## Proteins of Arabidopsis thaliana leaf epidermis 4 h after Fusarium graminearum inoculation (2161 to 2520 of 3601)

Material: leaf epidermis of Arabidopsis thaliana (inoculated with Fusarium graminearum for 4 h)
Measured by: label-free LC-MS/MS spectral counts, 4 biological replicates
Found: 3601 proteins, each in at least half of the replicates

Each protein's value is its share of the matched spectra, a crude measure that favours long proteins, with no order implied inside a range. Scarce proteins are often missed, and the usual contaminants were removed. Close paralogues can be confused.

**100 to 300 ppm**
gene	protein name
AAE13	Malonate--CoA ligase
AGD9	Probable ADP-ribosylation factor GTPase-activating protein AGD9
ALY2	THO complex subunit 4B
At1g01630	Sec14p-like phosphatidylinositol transfer family protein
At1g26460	Pentatricopeptide repeat-containing protein At1g26460, mitochondrial
At1g27530	Ubiquitin-fold modifier-conjugating enzyme 1
At1g56580	Protein of unknown function, DUF538
At1g60730	Probable aldo-keto reductase 5
At1g66130	NAD(P)-binding Rossmann-fold superfamily protein
At1g79720	Eukaryotic aspartyl protease family protein
At2g31060	elongation factor family protein
At2g33845	Nucleic acid-binding, OB-fold-like protein
At2g34560	P-loop containing nucleoside triphosphate hydrolases superfamily protein
At2g37690	phosphoribosylaminoimidazole carboxylase, putative / AIR carboxylase, putative
At3g02740	Eukaryotic aspartyl protease family protein
At3g07470	Protein of unknown function, DUF538
At3g12345	unknown protein
At3g15020	Malate dehydrogenase 2, mitochondrial
At3g26380	Melibiase family protein
At3g44620	protein tyrosine phosphatases
At3g63260	Protein kinase superfamily protein
At4g01400	Pentatricopeptide repeat-containing protein At4g01400, mitochondrial
At4g08280	Thioredoxin superfamily protein
At4g08520	Coatomer subunit zeta-3
At4g10100	Molybdopterin synthase sulfur carrier subunit
At4g12130	Putative transferase At4g12130, mitochondrial
At4g24330	Protein of unknown function (DUF1682)
At4g31340	myosin heavy chain-related
At4g33625	FUNCTIONS IN: molecular_function unknown
At4g34480	Glucan endo-1,3-beta-glucosidase 7
At5g08100	Isoaspartyl peptidase/L-asparaginase 1
At5g10780	FUNCTIONS IN: molecular_function unknown
At5g11900	Translation initiation factor SUI1 family protein
At5g15910	NAD(P)-binding Rossmann-fold superfamily protein
At5g24690	Protein of unknown function (DUF3411)
At5g42850	Thioredoxin-like protein Clot
At5g52190	Sugar isomerase (SIS) family protein
At5g57700	BNR/Asp-box repeat family protein
At5g66530	Galactose mutarotase-like superfamily protein
ATHX	Thioredoxin X, chloroplastic
BAG1	BAG family molecular chaperone regulator 1
BG3	Probable glucan endo-1,3-beta-glucosidase BG3
CEQORH	Chloroplast envelope quinone oxidoreductase homolog
CHLI2	Magnesium-chelatase subunit ChlI-2, chloroplastic
COG6	Conserved oligomeric Golgi complex subunit 6
CRY1	Cryptochrome-1
CSN1	COP9 signalosome complex subunit 1
CSP4	Cold shock domain-containing protein 4
CYP89A9	Cytochrome P450 89A9
CYS6	Cysteine proteinase inhibitor 6
DTX33	Protein DETOXIFICATION 33
ECT2	YTH domain-containing protein ECT2
EIF6-2	Eukaryotic translation initiation factor 6-2
ENODL14	Early nodulin-like protein 14
ENT1	Equilibrative nucleotide transporter 1
FTIP4	FT-interacting protein 4
FTSH10	ATP-dependent zinc metalloprotease FTSH 10, mitochondrial
GLYR2	Glyoxylate/succinic semialdehyde reductase 2, chloroplastic
GNAT8	GCN5-related N-acetyltransferase 8
HMGS	Hydroxymethylglutaryl-CoA synthase
LOX3	Lipoxygenase 3, chloroplastic
LTI65	Low-temperature-induced 65 kDa protein
MDAR4	Monodehydroascorbate reductase 4, peroxisomal
MO2	Monooxygenase 2
MORF8	Multiple organellar RNA editing factor 8, chloroplastic/mitochondrial
MPK3	Mitogen-activated protein kinase 3
MSBP1	Membrane steroid-binding protein 1
MT-CYB	Cytochrome b
ndhO	NAD(P)H-quinone oxidoreductase subunit O, chloroplastic
NFS2	Cysteine desulfurase 1, chloroplastic
NUDT15	Nudix hydrolase 15, mitochondrial
ORP3B	Oxysterol-binding protein-related protein 3B
OTU1	OVARIAN TUMOR DOMAIN-containing deubiquitinating enzyme 1
PER32	Peroxidase 32
PIP1-3	Aquaporin PIP1-3
PRFB1	Peptide chain release factor PrfB1, chloroplastic
PUR2	Phosphoribosylamine--glycine ligase, chloroplastic
RBG2	Glycine-rich RNA-binding protein 2, mitochondrial
RD21B	Probable cysteine protease RD21B
RH6	DEAD-box ATP-dependent RNA helicase 6
RPH1	Protein RESISTANCE TO PHYTOPHTHORA 1, chloroplastic
RPL31	Large ribosomal subunit protein bL31c
RPN1B	26S proteasome non-ATPase regulatory subunit 2 homolog B
rps15	Small ribosomal subunit protein uS15c
RPS17	Small ribosomal subunit protein uS17c
RSZ22	Serine/arginine-rich splicing factor RSZ22
SDH6	Succinate dehydrogenase subunit 6, mitochondrial
SNX2A	Sorting nexin 2A
SOT17	Cytosolic sulfotransferase 17
TIP2-1	Aquaporin TIP2-1
TPR2	Topless-related protein 2
UBP14	Ubiquitin carboxyl-terminal hydrolase 14
UGT71B1	UDP-glycosyltransferase 71B1
UGT75B1	UDP-glycosyltransferase 75B1
UGT92A1	UDP-glycosyltransferase 92A1
VIK	Serine/threonine-protein kinase VIK
XK1	D-ribulose kinase

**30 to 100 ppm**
gene	name
4CL1	4-coumarate--CoA ligase 1
AAE7	Acetate/butyrate--CoA ligase AAE7, peroxisomal
AAP19-2	AP-1 complex subunit sigma-2
ABCG15	ABC transporter G family member 15
AHA3	ATPase 3, plasma membrane-type
APC1	Calcium-dependent mitochondrial ATP-magnesium/phosphate carrier protein 1
APK1	Adenylyl-sulfate kinase 1, chloroplastic
APL3	Glucose-1-phosphate adenylyltransferase large subunit 3, chloroplastic
APR2	5'-adenylylsulfate reductase 2, chloroplastic
APS3	ATP-sulfurylase 3, chloroplastic
APUM5	Pumilio homolog 5
ARASP	Membrane metalloprotease ARASP, chloroplastic
ARID3	AT-rich interactive domain-containing protein 3
ASE2	Amidophosphoribosyltransferase 2, chloroplastic
At1g03900	Uncharacterized protein At1g03900
At1g04190	Tetratricopeptide repeat (TPR)-like superfamily protein
At1g04850	ubiquitin-associated (UBA)/TS-N domain-containing protein
At1g05720	selenoprotein family protein
At1g10590	Nucleic acid-binding, OB-fold-like protein
At1g18060	unknown protein
At1g20970	FUNCTIONS IN: molecular_function unknown
At1g21080	DNAJ heat shock N-terminal domain-containing protein
At1g22410	Class-II DAHP synthetase family protein
At1g24050	RNA-processing, Lsm domain
At1g27190	Probable inactive receptor kinase At1g27190
At1g29700	Metallo-hydrolase/oxidoreductase superfamily protein
At1g29850	double-stranded DNA-binding family protein
At1g32160	Protein of unknown function (DUF760)
At1g34750	Probable protein phosphatase 2C 10
At1g50450	Saccharopine dehydrogenase
At1g51160	SNARE-like superfamily protein
At1g52730	Transducin/WD40 repeat-like superfamily protein
At1g55090	Glutamine-dependent NAD(+) synthetase
At1g64500	Glutaredoxin family protein
At1g67360	REF/SRPP-like protein At1g67360
At1g68300	Adenine nucleotide alpha hydrolases-like superfamily protein
At1g76010	Alba DNA/RNA-binding protein
At1g78915	Tetratricopeptide repeat (TPR)-like superfamily protein
At1g79990	Coatomer subunit beta'-1
At1g80030	Molecular chaperone Hsp40/DnaJ family protein
At2g14880	SWIB/MDM2 domain superfamily protein
At2g25950	Protein of unknown function (DUF1000)
At2g30620	Histone H1.2
At2g32450	Uncharacterized TPR repeat-containing protein At2g32450
At2g35810	unknown protein
At2g35820	ureidoglycolate hydrolases
At2g35830	unknown protein
At2g37500	Arginine biosynthesis bifunctional protein ArgJ, chloroplastic
At2g39420	alpha/beta-Hydrolases superfamily protein
At2g45300	3-phosphoshikimate 1-carboxyvinyltransferase, chloroplastic
At3g01590	Galactose mutarotase-like superfamily protein
At3g03070	NADH dehydrogenase [ubiquinone] iron-sulfur protein 6, mitochondrial
At3g05625	Tetratricopeptide repeat (TPR)-like superfamily protein
At3g05730	Defensin-like protein 205
At3g07010	Probable pectate lyase 8
At3g07660	Kinase-related protein of unknown function (DUF1296)
At3g11780	MD-2-related lipid recognition domain-containing protein / ML domain-containing protein
At3g12800	Peroxisomal 2,4-dienoyl-CoA reductase [(3E)-enoyl-CoA-producing]
At3g14620	cytochrome P450, family 72, subfamily A, polypeptide 8
At3g15810	Protein LURP-one-related 12
At3g19340	Protein of unknown function (DUF3754)
At3g29185	Domain of unknown function (DUF3598)
At3g43540	Protein of unknown function (DUF1350)
At3g57790	Pectin lyase-like superfamily protein
At3g58180	Deoxyhypusine hydroxylase
At3g60340	alpha/beta-Hydrolases superfamily protein
At4g02860	Phenazine biosynthesis PhzC/PhzF protein
At4g12770	Auxilin-related protein 2
At4g12980	Cytochrome b561 and DOMON domain-containing protein At4g12980
At4g13200	Uncharacterized protein At4g13200, chloroplastic
At4g16180	unknown protein
At4g27700	Rhodanese-like domain-containing protein 14, chloroplastic
At4g28300	Protein of unknown function (DUF1421)
At4g29480	Mitochondrial ATP synthase subunit G protein
At4g30600	signal recognition particle receptor alpha subunit family protein
At4g31140	Glucan endo-1,3-beta-glucosidase 5
At4g39280	Phenylalanine--tRNA ligase alpha subunit, cytoplasmic
At5g02160	unknown protein
At5g03660	Family of unknown function (DUF662)
At5g10160	Thioesterase superfamily protein
At5g16150	Plastidic glucose transporter 4
At5g17530	phosphoglucosamine mutase family protein
At5g18400	Anamorsin homolog
At5g20660	Zn-dependent exopeptidases superfamily protein
At5g42765	INVOLVED IN: biological_process unknown
At5g46070	Guanylate-binding family protein
At5g47890	NADH dehydrogenase [ubiquinone] 1 alpha subcomplex subunit 2
At5g48790	Domain of unknown function (DUF1995)
At5g51010	Rubredoxin-like superfamily protein
At5g61510	GroES-like zinc-binding alcohol dehydrogenase family protein
At5g61970	signal recognition particle-related / SRP-related
At5g66590	CAP (Cysteine-rich secretory proteins, Antigen 5, and Pathogenesis-related 1 protein) superfamily protein
At5g67150	HXXXD-type acyl-transferase family protein
At5g67490	unknown protein
At5g67630	P-loop containing nucleoside triphosphate hydrolases superfamily protein
ATML1	Homeobox-leucine zipper protein MERISTEM L1
ATTI3	Defensin-like protein 194
AXR4	Protein AUXIN RESPONSE 4
BAM1	Beta-amylase 1, chloroplastic
BCAT5	Branched-chain-amino-acid aminotransferase 5, chloroplastic
BGLU40	Beta-glucosidase 40
BOLA4	Protein BOLA4, chloroplastic/mitochondrial
BRN1	RNA-binding protein BRN1
CAD4	Cinnamyl alcohol dehydrogenase 4
CALS9	Callose synthase 9
CBSCBS2	SNF1-related protein kinase regulatory subunit gamma-1-like
CCaP1	Cytosolic calcium-binding protein 1
CCB1	Protein COFACTOR ASSEMBLY OF COMPLEX C SUBUNIT B CCB1, chloroplastic
CHLG	Chlorophyll synthase, chloroplastic
CHMP1B	ESCRT-related protein CHMP1B
CID4	Polyadenylate-binding protein-interacting protein 4
CKX4	Cytokinin dehydrogenase 4
CLASP	CLIP-associated protein
CLPC2	Chaperone protein ClpC2, chloroplastic
CLSC5	Probable methyltransferase At1g29790
CML50	Probable calcium-binding protein CML50
CPK7	Calcium-dependent protein kinase 7
CPN10	10 kDa chaperonin, mitochondrial
CRK41	Cysteine-rich receptor-like protein kinase 41
CRK9	Putative cysteine-rich receptor-like protein kinase 9
CRR6	Protein CHLORORESPIRATORY REDUCTION 6, chloroplastic
CRWN1	Protein CROWDED NUCLEI 1
CSP2	Cold shock protein 2
CUTA	Protein CutA, chloroplastic
CYP18-2	Peptidyl-prolyl cis-trans isomerase CYP18-2
CYP19-2	Peptidyl-prolyl cis-trans isomerase CYP19-2
CYP26-2	Peptidyl-prolyl cis-trans isomerase CYP26-2, chloroplastic
CYP71B28	Cytochrome P450 71B28
CYP71B34	Cytochrome P450 71B34
CYP72A11	Cytochrome P450 72A11
CYP89A2	Cytochrome P450 89A2
DCP5	Protein decapping 5
DEK4	DEK domain-containing chromatin-associated protein 4
DELTA-OAT	Ornithine aminotransferase, mitochondrial
DJA6	Chaperone protein dnaJ A6, chloroplastic
DRP1E	Phragmoplastin DRP1E
ECH	Golgi apparatus membrane protein-like protein ECHIDNA
ENODL13	Early nodulin-like protein 13
EXA1	Protein ESSENTIAL FOR POTEXVIRUS ACCUMULATION 1
EXLA1	Expansin-like A1
EXO84B	Exocyst complex component EXO84B
EXPA6	Expansin-A6
FER4	Ferritin-4, chloroplastic
FIS1A	Mitochondrial fission 1 protein A
FLA16	Fasciclin-like arabinogalactan protein 16
FLA7	Fasciclin-like arabinogalactan protein 7
FPS2	Farnesyl pyrophosphate synthase 2
FRO1	NADH dehydrogenase [ubiquinone] iron-sulfur protein 4, mitochondrial
GAE6	UDP-glucuronate 4-epimerase 6
GALAK	Galacturonokinase
GAUT8	Galacturonosyltransferase 8
GDPD5	Glycerophosphodiester phosphodiesterase GDPD5
GEM	GLABRA2 expression modulator
GET3D	ATPase GET3D, chloroplastic
GGR	Heterodimeric geranylgeranyl pyrophosphate synthase small subunit, chloroplastic
GNTI	Alpha-1,3-mannosyl-glycoprotein 2-beta-N-acetylglucosaminyltransferase
GPAT8	Probable glycerol-3-phosphate acyltransferase 8
GPX8	Probable glutathione peroxidase 8
GRF5	14-3-3-like protein GF14 upsilon
GRH1	GRR1-like protein 1
HCF164	Thioredoxin-like protein HCF164, chloroplastic
HIC	3-ketoacyl-CoA synthase 13
HIPL2	HIPL2 protein
HIR1	Hypersensitive-induced response protein 1
HISN1A	ATP phosphoribosyltransferase 1, chloroplastic
HISN1B	ATP phosphoribosyltransferase 2, chloroplastic
HNL	Alpha-hydroxynitrile lyase
HXK2	Hexokinase-2
IDH6	Isocitrate dehydrogenase [NAD] catalytic subunit 6, mitochondrial
IGMT5	Indole glucosinolate O-methyltransferase 5
ISA1	Isoamylase 1, chloroplastic
ISPD	2-C-methyl-D-erythritol 4-phosphate cytidylyltransferase, chloroplastic
ISPE	4-diphosphocytidyl-2-C-methyl-D-erythritol kinase, chloroplastic
KIN14B	Kinesin-like protein KIN-14B
LACS3	Long chain acyl-CoA synthetase 3
LHCA6	Photosystem I chlorophyll a/b-binding protein 6, chloroplastic
LOG8	Cytokinin riboside 5'-monophosphate phosphoribohydrolase LOG8
LQY1	Protein disulfide-isomerase LQY1, chloroplastic
LTP5	Non-specific lipid-transfer protein 5
LTPG13	Non-specific lipid transfer protein GPI-anchored 13
MCCB	Methylcrotonoyl-CoA carboxylase beta chain, mitochondrial
MNS3	Mannosyl-oligosaccharide 1,2-alpha-mannosidase MNS3
MPC1	Mitochondrial pyruvate carrier 1
MSI2	WD-40 repeat-containing protein MSI2
MSRB1	Peptide methionine sulfoxide reductase B1, chloroplastic
NADKC	Calmodulin calcium-dependent NAD kinase
NADP-ME4	NADP-dependent malic enzyme 4, chloroplastic
NAPRT2	Nicotinate phosphoribosyltransferase 2
ND1	NADH-ubiquinone oxidoreductase chain 1
ndhA	NAD(P)H-quinone oxidoreductase subunit 1, chloroplastic
ndhN	NAD(P)H-quinone oxidoreductase subunit N, chloroplastic
ndhU	NAD(P)H-quinone oxidoreductase subunit U, chloroplastic
NFYC9	Nuclear transcription factor Y subunit C-9
NRPB2	DNA-directed RNA polymerase II subunit 2
NUA	Nuclear-pore anchor
OHP1	Light-harvesting complex-like protein OHP1, chloroplastic
OTU2	OVARIAN TUMOR DOMAIN-containing deubiquitinating enzyme 2
OVA4	Tryptophan--tRNA ligase, chloroplastic/mitochondrial
P4H4	Probable prolyl 4-hydroxylase 4
PAE3	Pectin acetylesterase 3
PDF1.3	Defensin-like protein 14
PDF1B	Peptide deformylase 1B, chloroplastic/mitochondrial
PEX11C	Peroxisomal membrane protein 11C
PFP-ALPHA2	Pyrophosphate--fructose 6-phosphate 1-phosphotransferase subunit alpha 2
PGRL1B	PGR5-like protein 1B, chloroplastic
PIN3	Auxin efflux carrier component 3
PKP3	Plastidial pyruvate kinase 3, chloroplastic
POT3	Potassium transporter 3
PP2A3	Serine/threonine-protein phosphatase PP2A-3 catalytic subunit
PPD2	PsbP domain-containing protein 2, chloroplastic
PRP4	Proline-rich protein 4
PSD3	Phosphatidylserine decarboxylase proenzyme 3
PTI11	PTI1-like tyrosine-protein kinase 1
PU1	Pullulanase 1, chloroplastic
PUX10	Plant UBX domain-containing protein 10
PUX11	Plant UBX domain-containing protein 11
PYRD	Dihydroorotate dehydrogenase (quinone), mitochondrial
RABA5C	Ras-related protein RABA5c
RAD52-1	DNA repair RAD52-like protein 1, mitochondrial
RBP45A	Polyadenylate-binding protein RBP45A
RD22	BURP domain protein RD22
REP	Rab escort protein 1
RGTA1	Geranylgeranyl transferase type-2 subunit alpha 1
RICE1	Protein RISC-INTERACTING CLEARING 3'-5' EXORIBONUCLEASE 1
RPL17	Large ribosomal subunit protein bL17c
rpl20	Large ribosomal subunit protein bL20c
RPL30B	Large ribosomal subunit protein eL30y
RPL37AB	Large ribosomal subunit protein eL43z
RPL7AB	Large ribosomal subunit protein eL8y
rps11	Small ribosomal subunit protein uS11c
RPS15A	Small ribosomal subunit protein uS19u
RPS24B	Small ribosomal subunit protein eS24y
RPS25A	Small ribosomal subunit protein eS25z
RPS7A	Small ribosomal subunit protein eS7z
S-ACP-DES5	Stearoyl-[acyl-carrier-protein] 9-desaturase 5, chloroplastic
SAM2	S-adenosylmethionine synthase 2
SAMC1	S-adenosylmethionine carrier 1, chloroplastic/mitochondrial
SCD1	DENN domain and WD repeat-containing protein SCD1
SCY1	Preprotein translocase subunit SCY1, chloroplastic
SDRA	Short-chain dehydrogenase/reductase SDRA
SEC24C	Protein transport protein SEC24 C
SR1IP1	BTB/POZ domain-containing protein SR1IP1
SSL10	Protein STRICTOSIDINE SYNTHASE-LIKE 10
STP1	Sugar transport protein 1
STR2	Thiosulfate/3-mercaptopyruvate sulfurtransferase 2
SUN1	SUN domain-containing protein 1
SVR3	Putative elongation factor TypA-like SVR3, chloroplastic
SYNC3	Asparagine--tRNA ligase, cytoplasmic 3
SYNO	Asparagine--tRNA ligase, chloroplastic/mitochondrial
SYP22	Syntaxin-22
TIC20-II	Protein TIC 20-II, chloroplastic
TIM13	Mitochondrial import inner membrane translocase subunit TIM13
TOM20-3	Mitochondrial import receptor subunit TOM20-3
TON1B	Protein TONNEAU 1b
TRX2	Thioredoxin H2
TUBB9	Tubulin beta-9 chain
UCH2	Ubiquitin carboxyl-terminal hydrolase 2
UCRY	Cytochrome b-c1 complex subunit 10, mitochondrial
UGT89A2	UDP-glycosyltransferase 89A2
VAMP722	Vesicle-associated membrane protein 722
VPS25	Vacuolar protein sorting-associated protein 25
WAK4	Wall-associated receptor kinase 4
WDL5	Protein WVD2-like 5